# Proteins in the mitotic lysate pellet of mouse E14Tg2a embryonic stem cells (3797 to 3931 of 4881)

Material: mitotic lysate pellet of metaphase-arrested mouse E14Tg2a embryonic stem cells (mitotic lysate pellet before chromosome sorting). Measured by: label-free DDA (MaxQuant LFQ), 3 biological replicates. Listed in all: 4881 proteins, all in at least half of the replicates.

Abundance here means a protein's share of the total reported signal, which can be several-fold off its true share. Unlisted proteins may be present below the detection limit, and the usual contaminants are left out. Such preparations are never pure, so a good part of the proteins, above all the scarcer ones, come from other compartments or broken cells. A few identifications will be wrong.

| gene | protein id | name | share (ppm) | seen in | usual location |
| --- | --- | --- | --- | --- | --- |
| Fmnl3 | Q6ZPF4 | Formin-like protein 3 | 7.9 | 3/3 | cytoplasm and cell membrane |
| Cmtr1 | Q9DBC3 | Cap-specific mRNA (nucleoside-2'-O-)-methyltransferase 1 | 7.8 | 3/3 | nucleus |
| Sav1 | Q8VEB2 | Protein salvador homolog 1 | 7.8 | 3/3 | nucleus and cytoplasm |
| Dync1li2 | Q6PDL0 | Cytoplasmic dynein 1 light intermediate chain 2 | 7.8 | 3/3 | cytoplasm and cytoskeleton |
| Mgme1 | Q9CXC3 | Mitochondrial genome maintenance exonuclease 1 | 7.8 | 3/3 | mitochondrion |
| Pecr | Q99MZ7 | Peroxisomal trans-2-enoyl-CoA reductase | 7.8 | 3/3 | peroxisome |
| Gfus | P23591 | GDP-L-fucose synthase | 7.8 | 3/3 |  |
| Mrps10 | Q80ZK0 | Small ribosomal subunit protein uS10m | 7.8 | 3/3 | mitochondrion |
| Fbln1 | Q08879 | Fibulin-1 | 7.8 | 3/3 | secreted and extracellular space |
| Trim8 | Q99PJ2 | E3 ubiquitin-protein ligase TRIM8 | 7.8 | 3/3 |  |
| Mtg1 | Q8R2R6 | Mitochondrial ribosome-associated GTPase 1 | 7.7 | 3/3 | mitochondrion |
| Eea1 | Q8BL66 | Early endosome antigen 1 | 7.7 | 3/3 | cytoplasm and early endosome membrane |
| Cbr4 | Q91VT4 | 3-oxoacyl-[acyl-carrier-protein] reductase | 7.7 | 3/3 | mitochondrion |
| Akirin2 | B1AXD8 | Akirin-2 | 7.7 | 3/3 | nucleus and cytoplasm |
| Cbll1 | Q9JIY2 | E3 ubiquitin-protein ligase Hakai | 7.7 | 3/3 | nucleus and nucleoplasm |
| Ptcd1 | Q8C2E4 | Pentatricopeptide repeat-containing protein 1, mitochondrial | 7.7 | 3/3 | mitochondrion |
| Nelfe | P19426 | Negative elongation factor E | 7.7 | 3/3 | nucleus and chromosome |
| Hic2 | Q9JLZ6 | Hypermethylated in cancer 2 protein | 7.7 | 3/3 | nucleus |
| Cfl2 | P45591 | Cofilin-2 | 7.7 | 3/3 | nucleus and cytoplasm |
| Galk2 | Q68FH4 | N-acetylgalactosamine kinase | 7.7 | 3/3 |  |
| Men1 | O88559 | Menin | 7.7 | 3/3 | nucleus |
| Rabif | Q91X96 | Guanine nucleotide exchange factor MSS4 | 7.7 | 3/3 |  |
| Snf8 | Q9CZ28 | Vacuolar-sorting protein SNF8 | 7.6 | 3/3 | cytoplasm and endosome membrane |
| Dbf4 | Q9QZ41 | Protein DBF4 homolog A | 7.6 | 3/3 | nucleus |
| Tnks1bp1 | P58871 | 182 kDa tankyrase-1-binding protein | 7.6 | 3/3 | nucleus and cytoplasm |
| Map3k3 | Q61084 | Mitogen-activated protein kinase kinase kinase 3 | 7.6 | 3/3 |  |
| Telo2 | Q9DC40 | Telomere length regulation protein TEL2 homolog | 7.6 | 3/3 | cytoplasm and membrane |
| Tyw1 | Q8BJM7 | S-adenosyl-L-methionine-dependent tRNA 4-demethylwyosine synthase TYW1 | 7.6 | 3/3 |  |
| Ambra1 | A2AH22 | Activating molecule in BECN1-regulated autophagy protein 1 | 7.6 | 3/3 | endoplasmic reticulum and cytoplasm |
| Fam91a1 | Q3UVG3 | Protein FAM91A1 | 7.6 | 3/3 | Golgi and cytoplasmic vesicle |
| Keap1 | Q9Z2X8 | Kelch-like ECH-associated protein 1 | 7.6 | 3/3 | cytoplasm and nucleus |
| Znf710 | Q3U288 | Zinc finger protein 710 | 7.6 | 3/3 | nucleus |
| Washc1 | Q8VDD8 | WASH complex subunit 1 | 7.5 | 3/3 | early endosome membrane and recycling endosome membrane |
| Rbbp9 | O88851 | Serine hydrolase RBBP9 | 7.5 | 3/3 |  |
| Tdp2 | Q9JJX7 | Tyrosyl-DNA phosphodiesterase 2 | 7.5 | 3/3 | nucleus and pml body |
| Firrm | Q3TQQ9 | FIGNL1-interacting regulator of recombination and mitosis | 7.5 | 3/3 | chromosome and centromere |
| Cep43 | Q66JX5 | Centrosomal protein 43 | 7.5 | 3/3 | cytoplasm and cytoskeleton |
| Rex1bd | Q9CYZ6 | Required for excision 1-B domain-containing protein | 7.5 | 3/3 |  |
| Des | P31001 | Desmin | 7.5 | 3/3 | cytoplasm and myofibril |
| Mrrf | Q9D6S7 | Ribosome-recycling factor, mitochondrial | 7.5 | 3/3 | mitochondrion |
| Palld | Q9ET54 | Palladin | 7.5 | 3/3 | cytoplasm and cytoskeleton |
| Commd9 | Q8K2Q0 | COMM domain-containing protein 9 | 7.5 | 3/3 | nucleus and cytoplasmic vesicle |
| Brat1 | Q8C3R1 | Integrator complex assembly factor BRAT1 | 7.5 | 3/3 | nucleus and cytoplasm |
| Etv6 | P97360 | Transcription factor ETV6 | 7.4 | 3/3 | nucleus |
| Med25 | Q8VCB2 | Mediator of RNA polymerase II transcription subunit 25 | 7.4 | 3/3 | nucleus |
| Nsrp1 | Q5NCR9 | Nuclear speckle splicing regulatory protein 1 | 7.4 | 3/3 | nucleus |
| Lnpk | Q7TQ95 | Endoplasmic reticulum junction formation protein lunapark | 7.4 | 3/3 | endoplasmic reticulum |
| Rtn4ip1 | Q924D0 | NAD(P)H oxidoreductase RTN4IP1, mitochondrial | 7.4 | 3/3 | mitochondrion |
| Arhgap35 | Q91YM2 | Rho GTPase-activating protein 35 | 7.4 | 3/3 | cytoplasm and cytoskeleton |
| Nfkb2 | Q9WTK5 | Nuclear factor NF-kappa-B p100 subunit | 7.4 | 3/3 | nucleus and cytoplasm |
| Rab3gap1 | Q80UJ7 | Rab3 GTPase-activating protein catalytic subunit | 7.4 | 3/3 | cytoplasm and endoplasmic reticulum |
| Nktr | P30415 | NK-tumor recognition protein | 7.4 | 3/3 | cell membrane |
| Cox15 | Q8BJ03 | Heme A synthase COX15 | 7.4 | 3/3 | mitochondrion |
| Ptges2 | Q8BWM0 | Prostaglandin E synthase 2 | 7.4 | 3/3 | Golgi and nucleus |
| Tbc1d17 | Q8BYH7 | TBC1 domain family member 17 | 7.3 | 3/3 | cytoplasmic vesicle and autophagosome |
| Paox | Q8C0L6 | Peroxisomal N(1)-acetyl-spermine/spermidine oxidase | 7.3 | 3/3 | peroxisome and cytoplasm |
| Mcl1 | P97287 | Induced myeloid leukemia cell differentiation protein Mcl-1 homolog | 7.3 | 3/3 | membrane and cytoplasm |
| Nek3 | Q9R0A5 | Serine/threonine-protein kinase Nek3 | 7.3 | 3/3 | cytoplasm and cell projection |
| Rock2 | P70336 | Rho-associated protein kinase 2 | 7.3 | 3/3 | cytoplasm and cell membrane |
| Mapk3 | Q63844 | Mitogen-activated protein kinase 3 | 7.3 | 3/3 | cytoplasm and nucleus |
| Rnaseh2b | Q80ZV0 | Ribonuclease H2 subunit B | 7.3 | 3/3 | nucleus |
| Tada3 | Q8R0L9 | Transcriptional adapter 3 | 7.3 | 3/3 | nucleus |
| Akt1s1 | Q9D1F4 | Proline-rich AKT1 substrate 1 | 7.3 | 3/3 | cytoplasm and cytosol |
| Tfcp2l1 | Q3UNW5 | Transcription factor CP2-like protein 1 | 7.3 | 3/3 | nucleus |
| Bcas3 | Q8CCN5 | BCAS3 microtubule associated cell migration factor | 7.3 | 3/3 | nucleus and cytoplasm |
| Wasl | Q91YD9 | Actin nucleation-promoting factor WASL | 7.2 | 3/3 | cytoplasm and cytoskeleton |
| Ptk2 | P34152 | Focal adhesion kinase 1 | 7.2 | 3/3 | cell junction and focal adhesion |
| Vps26b | Q8C0E2 | Vacuolar protein sorting-associated protein 26B | 7.2 | 3/3 | cytoplasm and membrane |
| Chmp3 | Q9CQ10 | Charged multivesicular body protein 3 | 7.2 | 3/3 | cytoplasm and cytosol |
| Tor1b | Q9ER41 | Torsin-1B | 7.2 | 3/3 | endoplasmic reticulum and nucleus |
| Peg10 | Q7TN75 | Retrotransposon-derived protein PEG10 | 7.2 | 3/3 | extracellular vesicle membrane and cytoplasm |
| Ctbp1 | O88712 | C-terminal-binding protein 1 | 7.2 | 3/3 | cytoplasm and nucleus |
| Ubxn4 | Q8VCH8 | UBX domain-containing protein 4 | 7.2 | 3/3 | endoplasmic reticulum and nucleus |
| Pip4p2 | Q9CZX7 | Type 2 phosphatidylinositol 4,5-bisphosphate 4-phosphatase | 7.2 | 3/3 | late endosome membrane and lysosome |
| Impdh1 | P50096 | Inosine-5'-monophosphate dehydrogenase 1 | 7.2 | 3/3 | cytoplasm and nucleus |
| Pgm3 | Q9CYR6 | Phosphoacetylglucosamine mutase | 7.2 | 3/3 |  |
| Synj2bp | Q9D6K5 | Synaptojanin-2-binding protein | 7.2 | 3/3 | mitochondrion and cytoplasm |
| Arl6ip4 | Q9JM93 | ADP-ribosylation factor-like protein 6-interacting protein 4 | 7.2 | 3/3 | nucleus and nucleolus |
| Rabl2 | E9Q9D5 | Rab-like protein 2A | 7.1 | 2/3 |  |
| Fam177a1 | Q8BR63 | Protein FAM177A1 | 7.1 | 3/3 |  |
| Relch | Q148V7 | RAB11-binding protein RELCH | 7.1 | 3/3 | recycling endosome and Golgi |
| Fbxo11 | Q7TPD1 | F-box only protein 11 | 7.1 | 3/3 | nucleus and chromosome |
| Rgs12 | Q8CGE9 | Regulator of G-protein signaling 12 | 7.1 | 3/3 | nucleus and cytoplasm |
| Gtf3c2 | Q8BL74 | General transcription factor 3C polypeptide 2 | 7.1 | 3/3 | nucleus |
| Pex19 | Q8VCI5 | Peroxisomal biogenesis factor 19 | 7.1 | 3/3 | cytoplasm and peroxisome |
| Taf1c | Q6PDZ2 | TATA box-binding protein-associated factor RNA polymerase I subunit C | 7.1 | 3/3 | nucleus and nucleolus |
| Scyl2 | Q8CFE4 | SCY1-like protein 2 | 7.1 | 3/3 | cytoplasmic vesicle and clathrin-coated vesicle |
| Jagn1 | Q5XKN4 | Protein jagunal homolog 1 | 7.1 | 3/3 | endoplasmic reticulum |
| Vps16 | Q920Q4 | Vacuolar protein sorting-associated protein 16 homolog | 7.1 | 3/3 | late endosome membrane and lysosome |
| Mynn | Q99MD8 | Myoneurin | 7.1 | 3/3 | nucleus |
| Mical3 | Q8CJ19 | [F-actin]-monooxygenase MICAL3 | 7.1 | 2/3 | cytoplasm and cell cortex |
| Sh3gl2 | Q62420 | Endophilin-A1 | 7.1 | 2/3 | cytoplasm and membrane |
| Ttc3 | O88196 | E3 ubiquitin-protein ligase TTC3 | 7.1 | 3/3 | nucleus and cytoplasm |
| Ercc4 | Q9QZD4 | DNA repair endonuclease XPF | 7.1 | 3/3 | nucleus and chromosome |
| Znf48 | Q3US17 | Zinc finger protein 48 | 7.1 | 3/3 | nucleus |
| Shoc2 | O88520 | Leucine-rich repeat protein SHOC-2 | 7.1 | 3/3 | cytoplasm and nucleus |
| Phkb | Q7TSH2 | Phosphorylase b kinase regulatory subunit beta | 7.1 | 3/3 | cell membrane |
| Hip1 | Q8VD75 | Huntingtin-interacting protein 1 | 7 | 3/3 | cytoplasm and nucleus |
| Cask | O70589 | Peripheral plasma membrane protein CASK | 7 | 3/3 | nucleus and cytoplasm |
| Tmem126a | Q9D8Y1 | Transmembrane protein 126A | 7 | 2/3 | mitochondrion |
| Otud7b | B2RUR8 | OTU domain-containing protein 7B | 7 | 3/3 | cytoplasm and nucleus |
| Fbxo28 | Q8BIG4 | F-box only protein 28 | 7 | 3/3 | chromosome and centromere |
| Ubr3 | Q5U430 | E3 ubiquitin-protein ligase UBR3 | 7 | 3/3 | membrane |
| Snx4 | Q91YJ2 | Sorting nexin-4 | 7 | 2/3 | early endosome and early endosome membrane |
| Isca2 | Q9DCB8 | Iron-sulfur cluster assembly 2 homolog, mitochondrial | 7 | 3/3 | mitochondrion |
| Ppt1 | O88531 | Palmitoyl-protein thioesterase 1 | 7 | 3/3 | lysosome and secreted |
| Pcca | Q91ZA3 | Propionyl-CoA carboxylase alpha chain, mitochondrial | 7 | 3/3 | mitochondrion |
| Dhx40 | Q6PE54 | Probable ATP-dependent RNA helicase DHX40 | 7 | 3/3 |  |
| Marchf7 | Q9WV66 | E3 ubiquitin-protein ligase MARCHF7 | 7 | 3/3 | cytoplasm |
| Etnk1 | Q9D4V0 | Ethanolamine kinase 1 | 7 | 3/3 | cytoplasm |
| Acbd3 | Q8BMP6 | Golgi resident protein GCP60 | 7 | 3/3 | Golgi and mitochondrion |
| Cib1 | Q9Z0F4 | Calcium and integrin-binding protein 1 | 6.9 | 3/3 | membrane and cell membrane |
| Mob4 | Q6PEB6 | MOB-like protein phocein | 6.9 | 3/3 | cytoplasm and perinuclear region |
| Thoc5 | Q8BKT7 | THO complex subunit 5 homolog | 6.9 | 3/3 | nucleus and cytoplasm |
| Q5EBG8 | Q5EBG8 | Uncharacterized protein C1orf50 homolog | 6.9 | 3/3 |  |
| Nfe2l1 | Q61985 | Endoplasmic reticulum membrane sensor NFE2L1 | 6.9 | 3/3 | endoplasmic reticulum and nucleus |
| Vars2 | Q3U2A8 | Valine--tRNA ligase, mitochondrial | 6.9 | 2/3 | mitochondrion |
| Itprid2 | Q922B9 | Protein ITPRID2 | 6.9 | 3/3 | cytoplasm |
| Mdk | P12025 | Midkine | 6.9 | 2/3 | secreted |
| Osbp | Q3B7Z2 | Oxysterol-binding protein 1 | 6.9 | 3/3 | cytoplasm and cytosol |
| Lmf2 | Q8C3X8 | Lipase maturation factor 2 | 6.9 | 3/3 | endoplasmic reticulum |
| Tubgcp6 | G5E8P0 | Gamma-tubulin complex component 6 | 6.9 | 3/3 | cytoplasm and cytoskeleton |
| Taf1b | P97358 | TATA box-binding protein-associated factor RNA polymerase I subunit B | 6.9 | 3/3 | nucleus and nucleolus |
| Rb1cc1 | Q9ESK9 | RB1-inducible coiled-coil protein 1 | 6.9 | 3/3 | nucleus and cytoplasm |
| Anxa1 | P10107 | Annexin A1 | 6.9 | 3/3 | nucleus and cytoplasm |
| Angel2 | Q8K1C0 | Protein angel homolog 2 | 6.9 | 3/3 |  |
| Igfbp2 | P47877 | Insulin-like growth factor-binding protein 2 | 6.9 | 3/3 | secreted |
| Mtmr2 | Q9Z2D1 | Phosphatidylinositol-3,5-bisphosphate 3-phosphatase MTMR2 | 6.9 | 3/3 | cytoplasm and early endosome membrane |
| Ttf1 | Q62187 | Transcription termination factor 1 | 6.8 | 3/3 | nucleus and nucleolus |
| Prcp | Q7TMR0 | Lysosomal Pro-X carboxypeptidase | 6.8 | 3/3 | lysosome |
| Nt5c | Q9JM14 | 5'(3')-deoxyribonucleotidase, cytosolic type | 6.8 | 3/3 | cytoplasm |
| Abraxas2 | Q3TCJ1 | BRISC complex subunit Abraxas 2 | 6.8 | 3/3 | cytoplasm and nucleus |
| Plcd1 | Q8R3B1 | 1-phosphatidylinositol 4,5-bisphosphate phosphodiesterase delta-1 | 6.8 | 3/3 |  |
| Ptpmt1 | Q66GT5 | Phosphatidylglycerophosphatase and protein-tyrosine phosphatase 1 | 6.8 | 3/3 | mitochondrion |
| Khdrbs3 | Q9R226 | KH domain-containing, RNA-binding, signal transduction-associated protein 3 | 6.8 | 3/3 | nucleus |